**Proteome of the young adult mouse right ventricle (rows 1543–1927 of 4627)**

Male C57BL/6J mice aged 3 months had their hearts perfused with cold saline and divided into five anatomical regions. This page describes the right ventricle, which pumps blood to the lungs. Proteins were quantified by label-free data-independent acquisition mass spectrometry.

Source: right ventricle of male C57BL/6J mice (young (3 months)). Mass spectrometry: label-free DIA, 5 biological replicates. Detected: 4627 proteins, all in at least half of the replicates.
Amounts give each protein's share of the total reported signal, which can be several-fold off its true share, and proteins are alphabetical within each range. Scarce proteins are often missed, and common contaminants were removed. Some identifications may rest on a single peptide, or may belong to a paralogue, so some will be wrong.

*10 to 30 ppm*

| gene name | protein id |
| --- | --- |
| Aars1 | Q8BGQ7 |
| Aarsd1 | Q3THG9 |
| Abat | P61922 |
| Abcd1 | P48410 |
| Abhd10 | Q6PE15 |
| Acot1 | O55137 |
| Acy1 | Q99JW2 |
| Adck1 | Q9D0L4 |
| Add1 | Q9QYC0 |
| Add3 | Q9QYB5 |
| Adh1 | P00329 |
| Ado | Q6PDY2 |
| Adprh | P54923 |
| Afdn | Q9QZQ1 |
| Afg3l1 | Q920A7 |
| Aimp1 | P31230 |
| Aldh1l2 | Q8K009 |
| Aldh3a2 | P47740 |
| Alyref | O08583 |
| Ambp | Q07456 |
| Ampd3 | O08739 |
| Anks1a | P59672 |
| Ap3b1 | Q9Z1T1 |
| Apex1 | P28352 |
| Apobec2 | Q9WV35 |
| Apoe | P08226 |
| Arhgef7 | Q9ES28 |
| Arl2 | Q9D0J4 |
| Arl3 | Q9WUL7 |
| Arpc1b | Q9WV32 |
| Asah1 | Q9WV54 |
| Asb2 | Q8K0L0 |
| Atox1 | O08997 |
| Atp1b3 | P97370 |
| Atp2b1 | G5E829 |
| Atp6v1b2 | P62814 |
| Atp6v1g1 | Q9CR51 |
| Bag6 | Q9Z1R2 |
| Bcs1l | Q9CZP5 |
| Bnip1 | Q6QD59 |
| Btf3 | Q64152 |
| Bub3 | Q9WVA3 |
| Bzw1 | Q9CQC6 |
| Cacna1c | Q01815 |
| Cacybp | Q9CXW3 |
| Camk2a | P11798 |
| Caprin1 | Q60865 |
| Card19 | Q9D1I2 |
| Carnmt1 | Q80UY1 |
| Cavin3 | Q91VJ2 |
| Ccdc127 | Q3TC33 |
| Cd38 | P56528 |
| Cd93 | O89103 |
| Cdh5 | P55284 |
| Cds2 | Q99L43 |
| Cfb | P04186 |
| Cfh | P06909 |
| Chp1 | P61022 |
| Cisd2 | Q9CQB5 |
| Ckap4 | Q8BMK4 |
| Clasp1 | Q80TV8 |
| Clec3b | P43025 |
| Clic1 | Q9Z1Q5 |
| Clpx | Q9JHS4 |
| Cltb | Q6IRU5 |
| Cmc2 | Q8K199 |
| Cmya5 | Q70KF4 |
| Cnbp | P53996 |
| Cnn1 | Q08091 |
| Cobll1 | Q3UMF0 |
| Copb1 | Q9JIF7 |
| Copb2 | O55029 |
| Copg1 | Q9QZE5 |
| Cops5 | O35864 |
| Copz1 | P61924 |
| Coro1b | Q9WUM3 |
| Coro1c | Q9WUM4 |
| Cox16 | Q9CR63 |
| Cpa3 | P15089 |
| Cpne1 | Q8C166 |
| Cpne3 | Q8BT60 |
| Cpox | P36552 |
| Cpsf6 | Q6NVF9 |
| Cspg4 | Q8VHY0 |
| Ctnnb1 | Q02248 |
| Ctnnd1 | P30999 |
| Ctps1 | P70698 |
| Cttn | Q60598 |
| Cul1 | Q9WTX6 |
| Cul2 | Q9D4H8 |
| Cul3 | Q9JLV5 |
| Cxadr | P97792 |
| Cyp4b1 | Q64462 |
| Czib | Q8BHG2 |
| D3Ertd751e | Q8BGN2 |
| Dars2 | Q8BIP0 |
| Dbnl | Q62418 |
| Dcps | Q9DAR7 |
| Ddah2 | Q99LD8 |
| Ddhd1 | Q80YA3 |
| Derl1 | Q99J56 |
| Dhx15 | O35286 |
| Dnajc28 | Q8VCE1 |
| Dnm3 | Q8BZ98 |
| Dpp3 | Q99KK7 |
| Dpysl3 | Q62188 |
| Drg2 | Q9QXB9 |
| Dst | Q91ZU6 |
| Dtymk | P97930 |
| Dync1i2 | O88487 |
| Dync1li2 | Q6PDL0 |
| Ecpas | Q6PDI5 |
| Eftud2 | O08810 |
| Eif1ax | Q8BMJ3 |
| Eif3i | Q9QZD9 |
| Eif3m | Q99JX4 |
| Eif4a3 | Q91VC3 |
| Eif4g2 | Q62448 |
| Eif5 | P59325 |
| Emc2 | Q9CRD2 |
| Emc4 | Q9CZX9 |
| Emc6 | Q9CQW0 |
| Emc8 | O70378 |
| Emilin1 | Q99K41 |
| Eng | Q63961 |
| Entpd1 | P55772 |
| Epb41 | P48193 |
| Epb41l2 | O70318 |
| Epdr1 | Q99M71 |
| Erap1 | Q9EQH2 |
| Erlin2 | Q8BFZ9 |
| Esyt1 | Q3U7R1 |
| F2 | P19221 |
| Faf1 | P54731 |
| Fam98b | Q80VD1 |
| Farsa | Q8C0C7 |
| Fbxo40 | P62932 |
| Fdx2 | Q9CPW2 |
| Fdxr | Q61578 |
| Flnb | Q80X90 |
| Flot2 | Q60634 |
| Fmo1 | P50285 |
| Foxred1 | Q3TQB2 |
| Fscn1 | Q61553 |
| Fus | P56959 |
| Fyco1 | Q8VDC1 |
| G3bp2 | P97379 |
| Ganab | Q8BHN3 |
| Gatb | Q99JT1 |
| Gc | P21614 |
| Gda | Q9R111 |
| Get4 | Q9D1H7 |
| Gfm2 | Q8R2Q4 |
| Gfus | P23591 |
| Gls | D3Z7P3 |
| Gnao1 | P18872 |
| Gnpda1 | O88958 |
| Gpam | Q61586 |
| Grb14 | Q9JLM9 |
| Grsf1 | Q8C5Q4 |
| Gstt1 | Q64471 |
| Gtf2i | Q9ESZ8 |
| Guf1 | Q8C3X4 |
| H2-D1 | P01899 |
| Hnmt | Q91VF2 |
| Hnrnpdl | Q9Z130 |
| Hnrnpf | Q9Z2X1 |
| Hnrnpul2 | Q00PI9 |
| Hscb | Q8K3A0 |
| Hspa2 | P17156 |
| Hsph1 | Q61699 |
| Huwe1 | Q7TMY8 |
| Ifitm3 | Q9CQW9 |
| Igbp1 | Q61249 |
| Ilf3 | Q9Z1X4 |
| Inpp1 | P49442 |
| Iqgap1 | Q9JKF1 |
| Itga6 | Q61739 |
| Itih2 | Q61703 |
| Jakmip3 | Q5DTN8 |
| Kdm1a | Q6ZQ88 |
| Klhl40 | Q9D783 |
| Kpna6 | O35345 |
| Krt19 | P19001 |
| Lactb2 | Q99KR3 |
| Lasp1 | Q61792 |
| Lias | Q99M04 |
| Lims2 | Q91XD2 |
| Lipe | P54310 |
| Lmcd1 | Q8VEE1 |
| Lpp | Q8BFW7 |
| Lrp1 | Q91ZX7 |
| Lrpap1 | P55302 |
| Lsm8 | Q6ZWM4 |
| M6pr | P24668 |
| Map2k1 | P31938 |
| Map2k4 | P47809 |
| Mapk3 | Q63844 |
| Mars1 | Q68FL6 |
| Mat2a | Q3THS6 |
| Mat2b | Q99LB6 |
| Mcam | Q8R2Y2 |
| Mcur1 | Q9CXD6 |
| Mesd | Q9ERE7 |
| Mfap2 | P55002 |
| Mff | Q6PCP5 |
| Mfn2 | Q80U63 |
| Miga2 | Q8BK03 |
| Mlf1 | Q9QWV4 |
| Mob1b/Mob1a | Q8BPB0 |
| Mri1 | Q9CQT1 |
| Mrpl1 | Q99N96 |
| Mrpl21 | Q9D1N9 |
| Mrpl24 | Q9CQ06 |
| Mrpl3 | Q99N95 |
| Mrpl33 | Q9CQP0 |
| Mrpl34 | Q99N91 |
| Mrpl41 | Q9CQN7 |
| Mrpl58 | Q8R035 |
| Mrps15 | Q9DC71 |
| Mrps18a | Q99N85 |
| Mrps26 | Q80ZS3 |
| Mrps35 | Q8BJZ4 |
| Mtatp6 | P00848 |
| Mtif2 | Q91YJ5 |
| Mycbp | Q9EQS3 |
| Mylk | Q6PDN3 |
| Naa15 | Q80UM3 |
| Naalad2 | Q9CZR2 |
| Naprt | Q8CC86 |
| Ncstn | P57716 |
| Ndufaf2 | Q59J78 |
| Ndufaf6 | A2AIL4 |
| Nherf2 | Q9JHL1 |
| Nhlrc2 | Q8BZW8 |
| Nme3 | Q9WV85 |
| Nono | Q99K48 |
| Nop56 | Q9D6Z1 |
| Nploc4 | P60670 |
| Nt5c1a | A3KFX0 |
| Nt5c2 | Q3V1L4 |
| Nt5dc3 | Q3UHB1 |
| Nubpl | Q9CWD8 |
| Nudt19 | P11930 |
| Numa1 | E9Q7G0 |
| Ostf1 | Q62422 |
| Oxa1l | Q8BGA9 |
| Pabpn1 | Q8CCS6 |
| Pak2 | Q8CIN4 |
| Pals2 | Q9JLB0 |
| Papln | Q9EPX2 |
| Pcyt2 | Q922E4 |
| Pdcd10 | Q8VE70 |
| Pdia4 | P08003 |
| Pdlim4 | P70271 |
| Pdlim7 | Q3TJD7 |
| Pdxk | Q8K183 |
| Pex19 | Q8VCI5 |
| Pfkfb1 | P70266 |
| Pgm2 | Q7TSV4 |
| Phospho1 | Q8R2H9 |
| Phyh | O35386 |
| Phyhd1 | Q9DB26 |
| Pi4ka | E9Q3L2 |
| Plaat3 | Q8R3U1 |
| Plcd1 | Q8R3B1 |
| Plin5 | Q8BVZ1 |
| Pmm2 | Q9Z2M7 |
| Pnpo | Q91XF0 |
| Popdc1 | Q9ES83 |
| Popdc2 | Q9ES82 |
| Ppic | P30412 |
| Ppip5k2 | Q6ZQB6 |
| Ppox | P51175 |
| Ppp1cc | P63087 |
| Ppp1r12a | Q9DBR7 |
| Ppp1r14c | Q8R4S0 |
| Prep | Q9QUR6 |
| Prepl | Q8C167 |
| Prkcsh | O08795 |
| Prmt1 | Q9JIF0 |
| Prodh | Q9WU79 |
| Prxl2a | Q9CYH2 |
| Psmb4 | P99026 |
| Psmf1 | Q8BHL8 |
| Ptbp1 | P17225 |
| Ptcd3 | Q14C51 |
| Pts | Q9R1Z7 |
| QNG1 | G3X8U3 |
| Rab22a | P35285 |
| Rab3d | P35276 |
| Rab5b | P61021 |
| Rap2b | P61226 |
| Rasip1 | Q3U0S6 |
| Rbm3 | O89086 |
| Rbmxl1 | Q91VM5 |
| Rhob | P62746 |
| Rilp | Q5ND29 |
| Rock2 | P70336 |
| Rpl18a | P62717 |
| Rpl23a | P62751 |
| Rpl27 | P61358 |
| Rpl3 | P27659 |
| Rpl32 | P62911 |
| Rps27l | Q6ZWY3 |
| Rps7 | P62082 |
| Rraga | Q80X95 |
| Ruvbl1 | P60122 |
| S100a10 | P08207 |
| Samhd1 | Q60710 |
| Sarnp | Q9D1J3 |
| Sars1 | P26638 |
| Sec13 | Q9D1M0 |
| Sephs1 | Q8BH69 |
| Septin9 | Q80UG5 |
| Serpinb2 | P12388 |
| Sf3a2 | Q62203 |
| Sf3b1 | Q99NB9 |
| Sirt2 | Q8VDQ8 |
| Slc29a1 | Q9JIM1 |
| Slc30a9 | Q5IRJ6 |
| Slk | O54988 |
| Snrpa1 | P57784 |
| Snrpb/Snrpn | P27048 |
| Snrpg | P62309 |
| Sntb2 | Q61235 |
| Snx27 | Q3UHD6 |
| Snx5 | Q9D8U8 |
| Srp54 | P14576 |
| Srp9 | P49962 |
| Srpra | Q9DBG7 |
| Ssb | P32067 |
| Stat1 | P42225 |
| Stat5a | P42230 |
| Strn3 | Q9ERG2 |
| Stub1 | Q9WUD1 |
| Stx7 | O70439 |
| Stx8 | O88983 |
| Stxbp3 | Q60770 |
| Sugt1 | Q9CX34 |
| Sumo2 | P61957 |
| Suox | Q8R086 |
| Surf1 | P09925 |
| Sync | Q9EPM5 |
| Sypl1 | O09117 |
| Tars1 | Q9D0R2 |
| Tars3 | Q8BLY2 |
| Tbcb | Q9D1E6 |
| Tesc | Q9JKL5 |
| Tial1 | P70318 |
| Timm10b | Q9WV96 |
| Tiprl | Q8BH58 |
| Tjp1 | P39447 |
| Tm9sf3 | Q9ET30 |
| Tmem177 | Q8BPE4 |
| Tmem223 | Q9CQE2 |
| Tmem33 | Q9CR67 |
| Tmem35a | Q9D328 |
| Tmx3 | Q8BXZ1 |
| Tnni3k | Q5GIG6 |
| Tnpo1 | Q8BFY9 |
| Top2b | Q64511 |
| Tppp3 | Q9CRB6 |
| Trappc5 | Q9CQA1 |
| Trappc6b | Q9D289 |
| Trim28 | Q62318 |
| Tstd3 | Q9D0B5 |
| Ttc19 | Q8CC21 |
| Tubb2a | Q7TMM9 |
| Twf2 | Q9Z0P5 |
| Ubqln2 | Q9QZM0 |
| Uggt1 | Q6P5E4 |
| Upf1 | Q9EPU0 |
| Urod | P70697 |
| Usp15 | Q8R5H1 |
| Vars2 | Q3U2A8 |
| Vldlr | P98156 |
| Vta1 | Q9CR26 |
| Vtn | P29788 |
| Xpnpep1 | Q6P1B1 |
| Xpo1 | Q6P5F9 |
| Yap1 | P46938 |
| Yars1 | Q91WQ3 |
| Yars2 | Q8BYL4 |
| Yes1 | Q04736 |